## BP2147 – Exported protein, Bordetella pertussis

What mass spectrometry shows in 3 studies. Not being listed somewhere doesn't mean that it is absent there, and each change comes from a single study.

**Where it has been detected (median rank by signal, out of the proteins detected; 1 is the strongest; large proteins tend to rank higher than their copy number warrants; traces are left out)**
  cultured cells [rank 340 of 1900 (2 studies, 160 to 520)]

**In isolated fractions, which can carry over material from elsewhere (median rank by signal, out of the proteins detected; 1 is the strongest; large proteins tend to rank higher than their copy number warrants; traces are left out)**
  cultured cells, culture medium [rank 120 of 710 (1 study)]

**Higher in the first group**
  Bordetella pertussis Tohama I cultured in Steiner-Scholte medium; iron-depleted vs iron-replete medium, wild type: quantified only in WT iron-depleted (n=4)
  Bordetella pertussis Tohama I cultured in Steiner-Scholte medium; iron-depleted vs iron-replete medium, hfq mutant: quantified only in hfq mutant iron-depleted (n=4)

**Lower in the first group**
  Bordetella pertussis Tohama I bacterial cells grown in Stainer-Scholte medium; JN1 rplN 5'-UTR mutant vs wild type: 4.3-fold (n=3)
  TCA-precipitated culture supernatant of Bordetella pertussis Tohama I grown in Stainer-Scholte medium; JN1 rplN 5'-UTR mutant vs wild type: 4.1-fold (n=3)
  Bordetella pertussis Tohama I cells grown in Stainer-Scholte medium; 50 mM MgSO4 modulating conditions vs non-modulating conditions, in wild type: 4.9-fold (n=5)